**Riboflavin supplementation and the proteome of wild-type Mycolicibacterium smegmatis**

Riboflavin is the precursor of the cofactors FMN and FAD, and mycobacteria normally make their own. Wild-type Mycolicibacterium smegmatis was grown on plates and then in 7H9 broth with OADC to mid-log phase, with or without 85 µM riboflavin. Supplementation raises intracellular riboflavin far above the level the cells produce themselves. The protein pellet left after solvent extraction of metabolites was compared by label-free data-independent acquisition.

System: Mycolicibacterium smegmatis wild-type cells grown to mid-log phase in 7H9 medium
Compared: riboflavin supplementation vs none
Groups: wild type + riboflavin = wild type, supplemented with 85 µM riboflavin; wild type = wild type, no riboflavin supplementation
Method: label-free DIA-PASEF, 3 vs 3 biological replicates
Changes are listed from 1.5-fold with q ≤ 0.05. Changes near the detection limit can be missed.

Of 3558 proteins tested, 78 were higher and 51 lower in “wild type + riboflavin” than in “wild type”.

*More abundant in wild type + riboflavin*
MSMEG_0117 Hydrolase	3.6x, 3/3 agree
MSMEG_3855 Lipoprotein	3.2x, 3/3 agree
MSMEG_2185 DUF1989 domain-containing protein	3x, 3/3 agree
MSMEG_3947 6-phosphofructokinase isozyme 2	2.9x, 3/3 agree
MSMEG_3934 phosphoenolpyruvate synthase	2.7x, 3/3 agree
MSMEG_3762 ABC transporter ATP-binding protein	2.6x, 3/3 agree
MSMEG_4396 isochorismatase hydrolase	2.6x, 3/3 agree
MSMEG_3302 short-chain dehydrogenase/reductase SDR	2.3x, 3/3 agree
MSMEG_2650 acyl-CoA dehydrogenase	2.2x, 3/3 agree
MSMEG_3926 cation-transporting ATPase Pma1	2.2x, 3/3 agree
MSMEG_1382 MmpL5 protein	2.2x, 3/3 agree
MSMEG_3940 universal stress protein family protein	2.1x, 3/3 agree
MSMEG_2651 alkanesulfonate monooxygenase family protein	2.1x, 3/3 agree
MSMEG_1193 TROVE domain protein	2.1x, 3/3 agree
MSMEG_1392 alcohol dehydrogenase, class IV	2x, 3/3 agree
MSMEG_0203 IS1096, tnpR protein	2x, 3/3 agree
MSMEG_4527 ferredoxin sulfite reductase	2x, 3/3 agree
MSMEG_0114 extracellular solute-binding protein, family protein 3	2x, 3/3 agree
MSMEG_3936 universal stress protein family protein	2x, 3/3 agree
MSMEG_3850 alkanesulfonate monooxygenase family protein	1.9x, 3/3 agree
pcaH protocatechuate 3,4-dioxygenase, beta subunit	1.9x, 3/3 agree
MSMEG_6750 EvbL	1.9x, 3/3 agree
MSMEG_3929 [NiFe] hydrogenase, delta subunit, putative	1.9x, 3/3 agree
MSMEG_2045 Monoxygenase	1.9x, 3/3 agree
MSMEG_2156 NmrA-like domain-containing protein	1.9x, 3/3 agree
MSMEG_4303 methyltransferase	1.9x, 3/3 agree
MSMEG_3930 [NiFe] hydrogenase, gamma subunit, putative	1.9x, 3/3 agree
MSMEG_3931 [NiFe] hydrogenase, beta subunit, putative	1.9x, 3/3 agree
MSMEG_1682 flavin-containing monooxygenase FMO	1.9x, 3/3 agree
MSMEG_3955 Homotrimeric NAD(P)H:flavin mononucleotide oxidoreductase	1.8x, 3/3 agree
MSMEG_6227 transcriptional regulator, PadR family protein	1.8x, 3/3 agree
MSMEG_6064 Lipoprotein	1.8x, 3/3 agree
MSMEG_4670 N-glycosylation	1.8x, 3/3 agree
MSMEG_3928 [NiFe] hydrogenase, alpha subunit, putative	1.8x, 3/3 agree
MSMEG_3939 universal stress protein family protein	1.8x, 3/3 agree
MSMEG_3407 epoxide hydrolase	1.8x, 3/3 agree
MSMEG_0230 CopY family transcriptional regulator	1.8x, 3/3 agree
MSMEG_1548 propanediol utilization: dehydratase, medium subunit	1.8x, 3/3 agree
MSMEG_4587 putative aliphatic sulfonates transport ATP-binding protein SsuB	1.8x, 3/3 agree
MSMEG_1547 glycerol dehydratase large subunit	1.8x, 3/3 agree
MSMEG_1028 geranylgeranyl reductase	1.7x, 3/3 agree
MSMEG_2920 aldo/keto reductase	1.7x, 3/3 agree
MSMEG_2799 phospho-2-dehydro-3-deoxyheptonate aldolase	1.7x, 3/3 agree
MSMEG_3852 aliphatic sulfonate binding protein	1.7x, 3/3 agree
MSMEG_3932 14 kDa antigen	1.7x, 3/3 agree
MSMEG_4896 non-ribosomal peptide synthetase	1.7x, 3/3 agree
MSMEG_4389 monooxygenase, NtaA/SnaA/SoxA family protein	1.7x, 3/3 agree
MSMEG_3943 NAD(P)H nitroreductase acg	1.7x, 3/3 agree
hybA hydrogenase-2, small subunit	1.7x, 3/3 agree
MSMEG_4351 putative oxidoreductase YjgI	1.7x, 3/3 agree
MSMEG_1381 MmpS5 protein	1.7x, 3/3 agree
MSMEG_3012 acetyl-CoA acetyltransferases	1.6x, 3/3 agree
MSMEG_6272 NAD-glutamate dehydrogenase	1.6x, 3/3 agree
MSMEG_3937 Uncharacterized protein	1.6x, 3/3 agree
MSMEG_0116 taurine import ATP-binding protein TauB	1.6x, 3/3 agree
MSMEG_1746 6-hydroxy-D-nicotine oxidase	1.6x, 3/3 agree
MSMEG_5102 ABC transporter ATP-binding protein	1.6x, 3/3 agree
nrdE1 Ribonucleoside-diphosphate reductase subunit alpha 1	1.6x, 3/3 agree
MSMEG_2171 L-carnitine dehydratase/bile acid-inducible protein F	1.6x, 3/3 agree
MSMEG_1184 serine esterase, cutinase family protein	1.6x, 3/3 agree
accD acetyl-CoA carboxylase, carboxyl transferase, beta subunit	1.6x, 3/3 agree
MSMEG_4731 acyl-CoA synthase	1.6x, 3/3 agree
hybC hydrogenase-2, large subunit	1.6x, 3/3 agree
MSMEG_3953 3-oxoacyl-ACP synthase	1.6x, 3/3 agree
MSMEG_1891 Abasic site processing protein	1.6x, 3/3 agree
pcaB 3-carboxy-cis,cis-muconate cycloisomerase	1.6x, 3/3 agree
MSMEG_2548 3-oxoacyl-[acyl-carrier-protein] reductase	1.6x, 3/3 agree
MSMEG_0550 sulfonate binding protein	1.6x, 3/3 agree
MSMEG_6748 ATPase component of ABC transporters with duplicated ATPase domains	1.6x, 3/3 agree
MSMEG_1030 monooxygenase	1.5x, 3/3 agree
MSMEG_3137 oxidoreductase	1.5x, 3/3 agree
MSMEG_3948 acyltransferase, ws/dgat/mgat subfamily protein	1.5x, 3/3 agree
MSMEG_4560 periplasmic binding protein	1.5x, 3/3 agree
MSMEG_0410 MmpL protein	1.5x, 3/3 agree
MSMEG_5029 alkanal monooxygenase alpha chain	1.5x, 3/3 agree
MSMEG_4391 acyl-CoA dehydrogenase-family protein	1.5x, 3/3 agree
MSMEG_3942 Adenylate kinase	1.5x, 3/3 agree
MSMEG_1629 Uncharacterized protein	1.5x, 3/3 agree

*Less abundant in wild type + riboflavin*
MSMEG_2415 hemerythrin HHE cation binding region	4.8x, 3/3 agree
MSMEG_5611 spore protein	3.1x, 3/3 agree
MSMEG_0424 Hsp20/alpha crystallin family protein	2.7x, 3/3 agree
MSMEG_3141 conserved domain protein	2.4x, 3/3 agree
MSMEG_1351 cyclopropane-fatty-acyl-phospholipid synthase 1	2.3x, 3/3 agree
MSMEG_3560 VOC domain-containing protein	2.2x, 3/3 agree
MSMEG_1008 2-isopropylmalate synthase LeuA allosteric (dimerisation) domain-containing protein	2.1x, 3/3 agree
MSMEG_1782 oxidoreductase, short chain dehydrogenase/reductase family protein	2x, 3/3 agree
MSMEG_3727 Copper oxidase	2x, 3/3 agree
MSMEG_2455 carbon monoxide dehydrogenase subunit G (CoxG) superfamily protein	1.9x, 3/3 agree
MSMEG_6210 Phosphodiesterase	1.9x, 3/3 agree
MSMEG_1979 antibiotic biosynthesis monooxygenase	1.9x, 3/3 agree
MSMEG_0884 glyoxalase family protein	1.8x, 3/3 agree
MSMEG_0661 glutamate-1-semialdehyde 2,1-aminomutase	1.8x, 3/3 agree
MSMEG_6644 malyl-CoA lyase	1.8x, 3/3 agree
MSMEG_6361 transcriptional regulator, MarR family protein	1.7x, 3/3 agree
MSMEG_0918 transcriptional regulator, XRE family protein	1.7x, 3/3 agree
glnD protein-P-II uridylyltransferase	1.7x, 3/3 agree
cyp125 Steroid C26-monooxygenase	1.7x, 3/3 agree
MSMEG_3688 Uncharacterized protein	1.7x, 3/3 agree
MSMEG_0713 transcriptional regulator, MerR family protein	1.7x, 3/3 agree
MSMEG_0436 allophanate hydrolase subunit 1	1.7x, 3/3 agree
MSMEG_0572 Sulfur reduction protein DsrE	1.7x, 3/3 agree
MSMEG_6354 serine esterase, cutinase family protein	1.7x, 3/3 agree
derI2 D-erythrulose-4-phosphate isomerase 2	1.6x, 3/3 agree
MSMEG_5401 Polyketide cyclase / dehydrase and lipid transport	1.6x, 3/3 agree
MSMEG_2958 Secreted protein	1.6x, 3/3 agree
MSMEG_2953 ethyl tert-butyl ether degradation EthD	1.6x, 3/3 agree
MSMEG_2526 copper methylamine oxidase	1.6x, 3/3 agree
MSMEG_6213 Manganese containing catalase	1.6x, 3/3 agree
MSMEG_2112 secreted protein	1.6x, 3/3 agree
MSMEG_5694 DUF2771 domain-containing protein	1.6x, 3/3 agree
cynS cyanate hydratase	1.6x, 3/3 agree
MSMEG_2988 carbon-nitrogen hydrolase family protein	1.6x, 3/3 agree
MSMEG_5680 glyoxalase family protein	1.6x, 3/3 agree
MSMEG_0732 chaperone ClpB	1.6x, 3/3 agree
MSMEG_5109 Metallo-beta-lactamase domain-containing protein	1.6x, 3/3 agree
MSMEG_3255 DoxX subfamily protein, putative	1.6x, 3/3 agree
MSMEG_5959 BioF2-like acetyltransferase domain-containing protein	1.6x, 3/3 agree
MSMEG_3726 alcohol dehydrogenase	1.6x, 3/3 agree
MSMEG_2957 Mycothiol-dependent maleylpyruvate isomerase metal-binding domain-containing protein	1.6x, 3/3 agree
groES Co-chaperonin GroES	1.6x, 3/3 agree
MSMEG_5717 pyridoxamine 5'-phosphate oxidase family protein	1.6x, 3/3 agree
MSMEG_1770 CsbD-like domain-containing protein	1.5x, 3/3 agree
MSMEG_2347 phytoene dehydrogenase	1.5x, 3/3 agree
araA L-arabinose isomerase	1.5x, 3/3 agree
dps DNA protection during starvation protein	1.5x, 3/3 agree
MSMEG_4342 metallo-beta-lactamase family protein	1.5x, 3/3 agree
MSMEG_2985 fumarate hydratase class I, anaerobic	1.5x, 3/3 agree
MSMEG_5150 Putative pterin-4-alpha-carbinolamine dehydratase	1.5x, 3/3 agree
ureB urease, beta subunit	1.5x, 3/3 agree

Many of the proteins higher with riboflavin come from one gene cluster (MSMEG_3926–3947), which encodes a [NiFe] hydrogenase, universal stress proteins, phosphoenolpyruvate synthase and a cation-transporting ATPase and belongs to the DosR regulon of M. smegmatis. Several FMN- or flavin-dependent monooxygenases also rise, including alkanesulfonate-type and NtaA/SnaA-type enzymes and a flavin-containing monooxygenase. The DosR regulon also responds to oxygen limitation and growth state, so differences in culture density could add to this signal.